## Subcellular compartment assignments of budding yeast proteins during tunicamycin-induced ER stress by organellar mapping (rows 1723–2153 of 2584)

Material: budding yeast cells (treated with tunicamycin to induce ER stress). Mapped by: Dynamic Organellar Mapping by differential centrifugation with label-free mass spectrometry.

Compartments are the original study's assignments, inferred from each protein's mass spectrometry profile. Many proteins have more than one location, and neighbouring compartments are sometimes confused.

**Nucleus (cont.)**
DRN1, CWF19-like protein DRN1 [P53255]
DRS1, ATP-dependent RNA helicase DRS1 [P32892]
DST1, Transcription elongation factor S-II [P07273]
DUN1, DNA damage response protein kinase DUN1 [P39009]
DUS3, tRNA-dihydrouridine(47) synthase [NAD(P)(+)] [Q06053]
EAF3, Chromatin modification-related protein EAF3 [Q12432]
EBP2, rRNA-processing protein EBP2 [P36049]
ECM1, Shuttling pre-60S factor ECM1 [P39715]
ECM16, Probable ATP-dependent RNA helicase DHR1 [Q04217]
ECM29, Proteasome component ECM29 [P38737]
EFG1, rRNA-processing protein EFG1 [Q3E705]
EMG1, Ribosomal RNA small subunit methyltransferase NEP1 [Q06287]
ENP1, Essential nuclear protein 1 [P38333]
ENP2, Ribosome biogenesis protein ENP2 [P48234]
ERG13, Hydroxymethylglutaryl-CoA synthase [P54839]
ESC1, Silent chromatin protein ESC1 [Q03661]
ESF1, Pre-rRNA-processing protein ESF1 [Q06344]
ESF2, Pre-rRNA-processing protein ESF2 [P53743]
ESS1, Peptidyl-prolyl cis-trans isomerase ESS1 [P22696]
ETT1, Enhancer of translation termination 1 [Q08421]
FAL1, ATP-dependent RNA helicase FAL1 [Q12099]
FAP7, Adenylate kinase isoenzyme 6 homolog FAP7 [Q12055]
FCF2, rRNA-processing protein FCF2 [Q12035]
FIP1, Pre-mRNA polyadenylation factor FIP1 [P45976]
FOB1, DNA replication fork-blocking protein FOB1 [O13329]
FPR3, Peptidyl-prolyl cis-trans isomerase [P38911]
FPR4, FK506-binding protein 4 [Q06205]
FUN30, ATP-dependent helicase FUN30 [P31380]
FUS3, Mitogen-activated protein kinase FUS3 [P16892]
FYV10, GID complex subunit 9 [P40492]
FZF1, Zinc finger protein FZF1 [P32805]
GAL11, Mediator of RNA polymerase II transcription subunit 15 [P19659]
GAR1, H/ACA ribonucleoprotein complex subunit GAR1 [P28007]
GBP2, Serine/arginine (SR)-type shuttling mRNA binding protein GBP2 [P25555]
GCD10, tRNA (adenine(58)-N(1))-methyltransferase non-catalytic subunit TRM6 [P41814]
GCD14, tRNA (adenine(58)-N(1))-methyltransferase catalytic subunit TRM61 [P46959]
GCN5, Histone acetyltransferase GCN5 [Q03330]
GSP1, GTP-binding nuclear protein GSP1/CNR1 [P32835]
HAL9, Halotolerance protein 9 [Q12180]
HAS1, ATP-dependent RNA helicase HAS1 [Q03532]
HAT1, Histone acetyltransferase type B catalytic subunit [Q12341]
HAT2, Histone acetyltransferase type B subunit 2 [P39984]
HCA4, ATP-dependent RNA helicase HCA4 [P20448]
HDA1, Histone deacetylase HDA1 [P53973]
HDA2, HDA1 complex subunit 2 [Q06629]
HDA3, HDA1 complex subunit 3 [Q06623]
HFI1, SAGA complex subunit HFI1 [Q12060]
HHF1, Histone H4 [P02309]
HHO1, Histone H1 [P53551]
HHT1, Histone H3 [P61830]
HIF1, HAT1-interacting factor 1 [Q12373]
HIR2, Protein HIR2 [P32480]
HIR3, Histone transcription regulator 3 [P47171]
HMO1, High mobility group protein 1 [Q03973]
HPR1, THO complex subunit HPR1 [P17629]
HRB1, Serine/arginine (SR)-type shuttling mRNA binding protein HRB1 [P38922]
HRP1, Nuclear polyadenylated RNA-binding protein 4 [Q99383]
HSF1, Heat shock transcription factor [P10961]
HSH155, U2 snRNP component HSH155 [P49955]
HTA2, Histone H2A.2 [P04912]
HTB2, Histone H2B.2 [P02294]
HTZ1, Histone H2A.Z [Q12692]
HUL5, E3 ubiquitin-protein ligase HUL5 [P53119]
IES1, Ino eighty subunit 1 [P43579]
IES2, Ino eighty subunit 2 [P40154]
IES3, Ino eighty subunit 3 [Q12345]
IES4, Ino eighty subunit 4 [Q08561]
IES6, Chromatin-remodeling complex subunit IES6 [P32617]
IMP3, U3 small nucleolar ribonucleoprotein protein IMP3 [P32899]
IMP4, U3 small nucleolar ribonucleoprotein protein IMP4 [P53941]
INO80, Chromatin-remodeling ATPase INO80 [P53115]
IOC2, ISWI one complex protein 2 [Q12072]
IOC3, ISWI one complex protein 3 [P43596]
IOC4, ISWI one complex protein 4 [Q04213]
IPI1, Pre-rRNA-processing protein IPI1 [P38803]
IPI3, Pre-rRNA-processing protein IPI3 [P53877]
IRR1, Cohesin subunit SCC3 [P40541]
ISW1, ISWI chromatin-remodeling complex ATPase ISW1 [P38144]
ISW2, ISWI chromatin-remodeling complex ATPase ISW2 [Q08773]
ITC1, Imitation switch two complex protein 1 [P53125]
IXR1, Intrastrand cross-link recognition protein [P33417]
JIP5, WD repeat-containing protein JIP5 [Q06214]
KAE1, tRNA N6-adenosine threonylcarbamoyltransferase [P36132]
KAP104, Importin subunit beta-2 [P38217]
KAP122, Importin beta-like protein KAP122 [P32767]
KAR3, Kinesin-like protein KAR3 [P17119]
KRE33, RNA cytidine acetyltransferase [P53914]
KRI1, Protein KRI1 [P42846]
KRR1, KRR1 small subunit processome component [P25586]
KSS1, Mitogen-activated protein kinase KSS1 [P14681]
LCP5, U3 small nucleolar ribonucleoprotein protein LCP5 [P40079]
LDB7, Chromatin structure-remodeling complex protein RSC14 [P38210]
LEO1, RNA polymerase-associated protein LEO1 [P38439]
LHP1, La protein homolog [P33399]
LOC1, 60S ribosomal subunit assembly/export protein LOC1 [P43586]
LOS1, Exportin-T [P33418]
LRP1, Exosome complex protein LRP1 [P38801]
LSM8, LSM2-LSM8 complex subunit LSM8 [P47093]
LUC7, Protein LUC7 [Q07508]
LYS21, Homocitrate synthase, mitochondrial [Q12122]; annotated in UniProt as mitochondrion
MAG1, DNA-3-methyladenine glycosylase [P22134]
MAK11, Protein MAK11 [P20484]
MAK16, Protein MAK16 [P10962]
MAK21, Ribosome biogenesis protein MAK21 [Q12176]
MAK5, ATP-dependent RNA helicase MAK5 [P38112]
MCD1, Sister chromatid cohesion protein 1 [Q12158]
MCM2, DNA replication licensing factor MCM2 [P29469]
MCM3, DNA replication licensing factor MCM3 [P24279]
MCM4, DNA replication licensing factor MCM4 [P30665]
MCM5, Minichromosome maintenance protein 5 [P29496]
MCM6, DNA replication licensing factor MCM6 [P53091]
MDN1, Midasin [Q12019]
MED1, Mediator of RNA polymerase II transcription subunit 1 [Q12321]
MED4, Mediator of RNA polymerase II transcription subunit 4 [Q12343]
MEX67, mRNA export factor MEX67 [Q99257]
MFT1, THO complex subunit MFT1 [P33441]
MGS1, DNA-dependent ATPase MGS1 [P40151]
MIT1, Transcriptional regulator MIT1 [P40002]
MLH1, DNA mismatch repair protein MLH1 [P38920]
MMS1, E3 ubiquitin-protein ligase linker protein MMS1 [Q06211]
MOT1, TATA-binding protein-associated factor MOT1 [P32333]
MOT3, Transcriptional activator/repressor MOT3 [P54785]
MPE1, Protein MPE1 [P35728]
MPH1, ATP-dependent DNA helicase MPH1 [P40562]
MPP10, U3 small nucleolar RNA-associated protein MPP10 [P47083]
MRD1, Multiple RNA-binding domain-containing protein 1 [Q06106]
MRT4, Ribosome assembly factor MRT4 [P33201]
MSH2, DNA mismatch repair protein MSH2 [P25847]
MSH6, DNA mismatch repair protein MSH6 [Q03834]
MSL5, Branchpoint-bridging protein [Q12186]
MTR3, Exosome complex component MTR3 [P48240]
MUD2, Splicing factor MUD2 [P36084]
MUS81, Crossover junction endonuclease MUS81 [Q04149]
NAB2, Nuclear polyadenylated RNA-binding protein NAB2 [P32505]
NAM8, Protein NAM8 [Q00539]
NAN1, NET1-associated nuclear protein 1 [Q02931]
NCB2, Negative cofactor 2 complex subunit beta [Q92317]
NCL1, Multisite-specific tRNA:(cytosine-C(5))-methyltransferase [P38205]
NET1, Nucleolar protein NET1 [P47035]
NGG1, SAGA complex subunit NGG1 [P32494]
NHP10, Non-histone protein 10 [Q03435]
NHP2, H/ACA ribonucleoprotein complex subunit NHP2 [P32495]
NHP6A, Non-histone chromosomal protein 6A [P11632]
NIP7, 60S ribosome subunit biogenesis protein NIP7 [Q08962]
NMA111, Pro-apoptotic serine protease NMA111 [P53920]
NOC2, Nucleolar complex protein 2 [P39744]
NOC3, Nucleolar complex-associated protein 3 [Q07896]
NOC4, Nucleolar complex protein 4 [Q06512]
NOG1, Nucleolar GTP-binding protein 1 [Q02892]
NOG2, Nucleolar GTP-binding protein 2 [P53742]
NOP1, rRNA 2'-O-methyltransferase fibrillarin [P15646]
NOP10, H/ACA ribonucleoprotein complex subunit NOP10 [Q6Q547]
NOP12, Nucleolar protein 12 [Q08208]
NOP13, Nucleolar protein 13 [P53883]
NOP14, Nucleolar complex protein 14 [Q99207]
NOP15, Ribosome biogenesis protein 15 [P53927]
NOP16, Nucleolar protein 16 [P40007]
NOP2, 25S rRNA (cytosine(2870)-C(5))-methyltransferase [P40991]
NOP4, Nucleolar protein 4 [P37838]
NOP53, Ribosome biogenesis protein NOP53 [Q12080]
NOP56, Nucleolar protein 56 [Q12460]
NOP58, Nucleolar protein 58 [Q12499]
NOP6, Nucleolar protein 6 [Q07623]
NOP7, Pescadillo homolog [P53261]
NOP8, 60S ribosome subunit biogenesis protein NOP8 [Q08287]
NOP9, Nucleolar protein 9 [P47077]
NPL3, Serine/arginine (SR)-type shuttling mRNA binding protein NPL3 [Q01560]
NPL4, Nuclear protein localization protein 4 [P33755]
NPL6, Chromatin structure-remodeling complex subunit RSC7 [P32832]
NPT1, Nicotinate phosphoribosyltransferase [P39683]
NQM1, Transaldolase NQM1 [P53228]
NRD1, Protein NRD1 [P53617]
NSA1, Ribosome biogenesis protein NSA1 [P53136]
NSE3, Non-structural maintenance of chromosome element 3 [Q05541]
NSR1, Nuclear localization sequence-binding protein [P27476]
NUG1, Nuclear GTP-binding protein NUG1 [P40010]
NUT1, Mediator of RNA polymerase II transcription subunit 5 [P53114]
OPI1, Transcriptional repressor OPI1 [P21957]
ORC1, Origin recognition complex subunit 1 [P54784]
ORC3, Origin recognition complex subunit 3 [P54790]
ORC4, Origin recognition complex subunit 4 [P54791]
ORC5, Origin recognition complex subunit 5 [P50874]
ORC6, Origin recognition complex subunit 6 [P38826]
OTU1, Ubiquitin thioesterase OTU1 [P43558]
PAF1, RNA polymerase II-associated protein 1 [P38351]
PAP1, Poly(A) polymerase [P29468]
PAP2, Poly(A) RNA polymerase protein 2 [P53632]
PCF11, Protein PCF11 [P39081]
PCT1, Choline-phosphate cytidylyltransferase [P13259]; annotated in UniProt as membrane
PDC2, Protein PDC2 [P32896]
PDE2, 3',5'-cyclic-nucleotide phosphodiesterase 2 [P06776]
PDP3, NuA3 HAT complex component PDP3 [Q06188]
PDR1, Transcription factor PDR1 [P12383]
PDS5, Sister chromatid cohesion protein PDS5 [Q04264]
PFS2, Polyadenylation factor subunit 2 [P42841]
PGD1, Mediator of RNA polymerase II transcription subunit 3 [P40356]
PHO2, Regulatory protein PHO2 [P07269]
PHO85, Cyclin-dependent protein kinase PHO85 [P17157]
PNO1, Pre-rRNA-processing protein PNO1 [Q99216]
POB3, FACT complex subunit POB3 [Q04636]
POL1, DNA polymerase alpha catalytic subunit A [P13382]
POL12, DNA polymerase alpha subunit B [P38121]
POL2, DNA polymerase epsilon catalytic subunit A [P21951]
POL3, DNA polymerase delta catalytic subunit [P15436]
POL30, Proliferating cell nuclear antigen [P15873]
POL31, DNA polymerase delta small subunit [P46957]
POL5, rDNA transcriptional regulator POL5 [P39985]
PRI1, DNA primase small subunit [P10363]
PRI2, DNA primase large subunit [P20457]
PRP19, Pre-mRNA-processing factor 19 [P32523]
PRP2, Pre-mRNA-splicing factor ATP-dependent RNA helicase-like protein PRP2 [P20095]
PRP21, Pre-mRNA-splicing factor PRP21 [P32524]
PRP22, Pre-mRNA-splicing factor ATP-dependent RNA helicase PRP22 [P24384]
PRP28, Pre-mRNA-splicing ATP-dependent RNA helicase PRP28 [P23394]
PRP39, Pre-mRNA-processing factor 39 [P39682]
PRP40, Pre-mRNA-processing protein PRP40 [P33203]
PRP42, U1 small nuclear ribonucleoprotein component PRP42 [Q03776]
PRP43, Pre-mRNA-splicing factor ATP-dependent RNA helicase PRP43 [P53131]
PRP6, Pre-mRNA-splicing factor 6 [P19735]
PRP8, Pre-mRNA-splicing factor 8 [P33334]
PTA1, Pre-tRNA-processing protein PTA1 [Q01329]
PTI1, Protein PTI1 [P39927]
PUF6, Pumilio homology domain family member 6 [Q04373]
PUS1, tRNA pseudouridine synthase 1 [Q12211]
PUS7, Multisubstrate pseudouridine synthase 7 [Q08647]
PWP1, Periodic tryptophan protein 1 [P21304]
PWP2, Periodic tryptophan protein 2 [P25635]
PXR1, Protein PXR1 [P53335]
RAD1, DNA repair protein RAD1 [P06777]
RAD23, UV excision repair protein RAD23 [P32628]
RAD27, Flap endonuclease 1 [P26793]
RAD3, General transcription and DNA repair factor IIH helicase subunit XPD/RAD3 [P06839]
RAD50, DNA repair protein RAD50 [P12753]
RAD52, DNA repair and recombination protein RAD52 [P06778]
RAF1, Trans-acting factor D [Q06891]
RAI1, Decapping nuclease RAI1 [P53063]
RAP1, DNA-binding protein RAP1 [P11938]
RAT1, 5'-3' exoribonuclease 2 [Q02792]
RCL1, rRNA processing protein RCL1 [Q08096]
RCM1, 25S rRNA (cytosine(2278)-C(5))-methyltransferase [P53972]
RCO1, Transcriptional regulatory protein RCO1 [Q04779]
RDH54, DNA repair and recombination protein RDH54 [P38086]
RDS3, Pre-mRNA-splicing factor RDS3 [Q06835]
REB1, DNA-binding protein REB1 [P21538]
REF2, RNA end formation protein 2 [P42073]
REP1, Partitioning protein REP1 [P03871]
REP2, Partitioning protein REP2 [P03872]
RET1, DNA-directed RNA polymerase III subunit RPC2 [P22276]
REX3, RNA exonuclease 3 [Q12090]
REX4, RNA exonuclease 4 [Q08237]
RFA1, Replication factor A protein 1 [P22336]
RFA2, Replication factor A protein 2 [P26754]
RFA3, Replication factor A protein 3 [P26755]
RFC1, Replication factor C subunit 1 [P38630]
RFC2, Replication factor C subunit 2 [P40348]
RFC3, Replication factor C subunit 3 [P38629]
RFC4, Replication factor C subunit 4 [P40339]
RFC5, Replication factor C subunit 5 [P38251]
RGR1, Mediator of RNA polymerase II transcription subunit 14 [P19263]
RIF1, Telomere length regulator protein RIF1 [P29539]
RIX1, Pre-rRNA-processing protein RIX1 [P38883]
RIX7, Ribosome biogenesis ATPase RIX7 [Q07844]
RKM4, Ribosomal lysine N-methyltransferase 4 [Q12504]
RLF2, Chromatin assembly factor 1 subunit A [Q12495]
RLP24, Ribosome biogenesis protein RLP24 [Q07915]
RLP7, Ribosome biogenesis protein RLP7 [P40693]
RNA14, mRNA 3'-end-processing protein RNA14 [P25298]
RNA15, mRNA 3'-end-processing protein RNA15 [P25299]
RNH70, RNA exonuclease 1 [P53331]
RNR4, Ribonucleoside-diphosphate reductase small chain 2 [P49723]
RNT1, Ribonuclease 3 [Q02555]
ROK1, ATP-dependent RNA helicase ROK1 [P45818]
RPA12, DNA-directed RNA polymerase I subunit RPA12 [P32529]
RPA135, DNA-directed RNA polymerase I subunit RPA135 [P22138]
RPA190, DNA-directed RNA polymerase I subunit RPA190 [P10964]
RPA34, DNA-directed RNA polymerase I subunit RPA34 [P47006]
RPA43, DNA-directed RNA polymerase I subunit RPA43 [P46669]
RPA49, DNA-directed RNA polymerase I subunit RPA49 [Q01080]
RPB11, DNA-directed RNA polymerase II subunit RPB11 [P38902]
RPB2, DNA-directed RNA polymerase II subunit RPB2 [P08518]
RPB3, DNA-directed RNA polymerase II subunit RPB3 [P16370]
RPB4, DNA-directed RNA polymerase II subunit RPB4 [P20433]
RPB5, DNA-directed RNA polymerases I, II, and III subunit RPABC1 [P20434]
RPB7, DNA-directed RNA polymerase II subunit RPB7 [P34087]
RPB8, DNA-directed RNA polymerases I, II, and III subunit RPABC3 [P20436]
RPC10, DNA-directed RNA polymerases I, II, and III subunit RPABC4 [P40422]
RPC17, DNA-directed RNA polymerase III subunit RPC9 [P47076]
RPC19, DNA-directed RNA polymerases I and III subunit RPAC2 [P28000]
RPC34, DNA-directed RNA polymerase III subunit RPC6 [P32910]
RPC37, DNA-directed RNA polymerase III subunit RPC5 [P36121]
RPC40, DNA-directed RNA polymerases I and III subunit RPAC1 [P07703]
RPC53, DNA-directed RNA polymerase III subunit RPC4 [P25441]
RPC82, DNA-directed RNA polymerase III subunit RPC3 [P32349]
RPD3, Histone deacetylase RPD3 [P32561]
RPF1, Ribosome production factor 1 [P38805]
RPF2, Ribosome biogenesis protein RPF2 [P36160]
RPO21, DNA-directed RNA polymerase II subunit RPB1 [P04050]
RPO26, DNA-directed RNA polymerases I, II, and III subunit RPABC2 [P20435]
RPO31, DNA-directed RNA polymerase III subunit RPC1 [P04051]
RPP1, Ribonuclease P/MRP protein subunit RPP1 [P38786]
RRB1, Ribosome assembly protein RRB1 [Q04225]
RRP1, Ribosomal RNA-processing protein 1 [P35178]
RRP12, Ribosomal RNA-processing protein 12 [Q12754]
RRP14, Ribosomal RNA-processing protein 14 [P36080]
RRP15, Ribosomal RNA-processing protein 15 [Q06511]
RRP17, Ribosomal RNA-processing protein 17 [Q04031]
RRP3, ATP-dependent rRNA helicase RRP3 [P38712]
RRP4, Exosome complex component RRP4 [P38792]
RRP40, Exosome complex component RRP40 [Q08285]
RRP42, Exosome complex component RRP42 [Q12277]
RRP43, Exosome complex component RRP43 [P25359]
RRP45, Exosome complex component RRP45 [Q05636]
RRP46, Exosome complex component RRP46 [P53256]
RRP5, rRNA biogenesis protein RRP5 [Q05022]
RRP6, Exosome complex exonuclease RRP6 [Q12149]
RRP7, Ribosomal RNA-processing protein 7 [P25368]
RRP8, 25S rRNA (adenine(645)-N(1))-methyltransferase [P38961]
RRP9, Ribosomal RNA-processing protein 9 [Q06506]
RRS1, Regulator of ribosome biosynthesis [Q08746]
RSA3, Ribosome assembly protein 3 [Q05942]
RSA4, Ribosome assembly protein 4 [P25382]
RSC1, Chromatin structure-remodeling complex subunit RSC1 [P53236]
RSC2, Chromatin structure-remodeling complex subunit RSC2 [Q06488]
RSC3, Chromatin structure-remodeling complex protein RSC3 [Q06639]
RSC30, Chromatin structure-remodeling complex protein RSC30 [P38781]
RSC4, Chromatin structure-remodeling complex subunit RSC4 [Q02206]
RSC58, Chromatin structure-remodeling complex protein RSC58 [Q07979]
RSC6, Chromatin structure-remodeling complex protein RSC6 [P25632]
RSC8, Chromatin structure-remodeling complex protein RSC8 [P43609]
RSC9, Chromatin structure-remodeling complex subunit RSC9 [Q03124]
RSE1, Pre-mRNA-splicing factor RSE1 [Q04693]
RTF1, RNA polymerase-associated protein RTF1 [P53064]
RTT102, Regulator of Ty1 transposition protein 102 [P53330]
RTT103, Regulator of Ty1 transposition protein 103 [Q05543]
RTT106, Histone chaperone RTT106 [P40161]
RTT107, Regulator of Ty1 transposition protein 107 [P38850]
RVB1, RuvB-like protein 1 [Q03940]
RVB2, RuvB-like protein 2 [Q12464]
RXT2, Transcriptional regulatory protein RXT2 [P38255]
SAC3, Nuclear mRNA export protein SAC3 [P46674]
SAS10, Something about silencing protein 10 [Q12136]
SCC2, Sister chromatid cohesion protein 2 [Q04002]
SCC4, MAU2 chromatid cohesion factor homolog [P40090]
SDA1, Protein SDA1 [P53313]
SDS3, Transcriptional regulatory protein SDS3 [P40505]
SEN1, Helicase SEN1 [Q00416]
SET2, Histone-lysine N-methyltransferase, H3 lysine-36 specific [P46995]
SFH1, Chromatin structure-remodeling complex subunit SFH1 [Q06168]
SGD1, Suppressor of glycerol defect protein 1 [Q06132]
SGF29, SAGA complex subunit SGF29 [P25554]
SGF73, SAGA complex subunit SGF73 [P53165]
SGV1, Serine/threonine-protein kinase BUR1 [P23293]
SIF2, SIR4-interacting protein SIF2 [P38262]
SIN3, Transcriptional regulatory protein SIN3 [P22579]
SIN4, Mediator of RNA polymerase II transcription subunit 16 [P32259]
SIR2, NAD-dependent histone deacetylase SIR2 [P06700]
SIR3, Regulatory protein SIR3 [P06701]
SKI6, Exosome complex component SKI6 [P46948]
SKN7, Transcription factor SKN7 [P38889]
SKO1, CRE-binding bZIP protein SKO1 [Q02100]
SLK19, Kinetochore protein SLK19 [Q08581]
SMC1, Structural maintenance of chromosomes protein 1 [P32908]
SMC2, Structural maintenance of chromosomes protein 2 [P38989]
SMC3, Structural maintenance of chromosomes protein 3 [P47037]
SMC4, Structural maintenance of chromosomes protein 4 [Q12267]
SMC5, Structural maintenance of chromosomes protein 5 [Q08204]
SMC6, Structural maintenance of chromosomes protein 6 [Q12749]
SMD2, Small nuclear ribonucleoprotein Sm D2 [Q06217]
SNF12, Transcription regulatory protein SNF12 [P53628]
SNF2, Transcription regulatory protein SNF2 [P22082]
SNF6, Transcription regulatory protein SNF6 [P18888]
SNT1, Probable DNA-binding protein SNT1 [P25357]
SNU114, Pre-mRNA-splicing factor SNU114 [P36048]
SNU13, 13 kDa ribonucleoprotein-associated protein [P39990]
SNU56, 56 kDa U1 small nuclear ribonucleoprotein component [Q03782]
SNU71, U1 small nuclear ribonucleoprotein component SNU71 [P53207]
SOF1, Protein SOF1 [P33750]
SPB1, 27S pre-rRNA (guanosine(2922)-2'-O)-methyltransferase [P25582]
SPB4, ATP-dependent rRNA helicase SPB4 [P25808]
SPN1, Transcription factor SPN1 [Q06505]
SPT15, TATA-box-binding protein [P13393]
SPT16, FACT complex subunit SPT16 [P32558]
SPT20, SAGA complex subunit SPT20 [P50875]
SPT5, Transcription elongation factor SPT5 [P27692]
SPT6, Transcription elongation factor SPT6 [P23615]
SPT7, SAGA complex subunit SPT7 [P35177]
SPT8, SAGA complex subunit SPT8 [P38915]
SQS1, Protein SQS1 [P53866]
SRB4, Mediator of RNA polymerase II transcription subunit 17 [P32569]
SRB5, Mediator of RNA polymerase II transcription subunit 18 [P32585]
SRM1, Guanine nucleotide exchange factor SRM1 [P21827]
SRP40, Suppressor protein SRP40 [P32583]
SSF1, Ribosome biogenesis protein SSF1 [P38789]
SSL1, General transcription and DNA repair factor IIH subunit SSL1 [Q04673]
SSL2, General transcription and DNA repair factor IIH helicase/translocase subunit XPB/SSL2 [Q00578]
SSN2, Mediator of RNA polymerase II transcription subunit 13 [P38931]
SSN3, Meiotic mRNA stability protein kinase SSN3 [P39073]
SSU72, RNA polymerase II subunit A C-terminal domain phosphatase SSU72 [P53538]
STH1, Nuclear protein STH1/NPS1 [P32597]
STO1, Nuclear cap-binding protein complex subunit 1 [P34160]
SUA7, Transcription initiation factor IIB [P29055]
SUB1, RNA polymerase II transcriptional coactivator SUB1 [P54000]
SUM1, Suppressor of mar1-1 protein [P46676]
SWC3, SWR1-complex protein 3 [P31376]
SWC4, SWR1-complex protein 4 [P53201]
SWD2, COMPASS component SWD2 [P36104]
SWI1, SWI/SNF chromatin-remodeling complex subunit SWI1 [P09547]
SWI3, SWI/SNF complex subunit SWI3 [P32591]
SWP82, SWI/SNF global transcription activator complex subunit SWP82 [P43554]
SWR1, Helicase SWR1 [Q05471]
SXM1, Importin beta SMX1 [Q04175]
SYO1, Synchronized import protein 1 [Q07395]
TAF1, Transcription initiation factor TFIID subunit 1 [P46677]
TAF10, SAGA complex/transcription factor TFIID complex subunit TAF10 [Q12030]
TAF11, Transcription initiation factor TFIID subunit 11 [Q04226]
TAF12, SAGA complex/transcription factor TFIID complex subunit TAF12 [Q03761]
TAF14, Transcription initiation factor TFIID subunit 14 [P35189]
TAF2, Transcription initiation factor TFIID subunit 2 [P23255]
TAF3, Transcription initiation factor TFIID subunit 3 [Q12297]
TAF4, Transcription initiation factor TFIID subunit 4 [P50105]
TAF5, SAGA complex/transcription factor TFIID complex subunit TAF5 [P38129]
TAF6, SAGA complex/transcription factor TFIID complex subunit TAF6 [P53040]
TAF7, Transcription initiation factor TFIID subunit 7 [Q05021]
TAF8, Transcription initiation factor TFIID subunit 8 [Q03750]
TAF9, SAGA complex/transcription factor TFIID complex subunit TAF9 [Q05027]
TAN1, tRNA acetyltransferase TAN1 [P53072]
TBF1, Protein TBF1 [Q02457]
TEX1, Protein TEX1 [P53851]
TFA1, Transcription initiation factor IIE subunit alpha [P36100]
TFA2, Transcription initiation factor IIE subunit beta [P36145]
TFB1, General transcription and DNA repair factor IIH subunit TFB1 [P32776]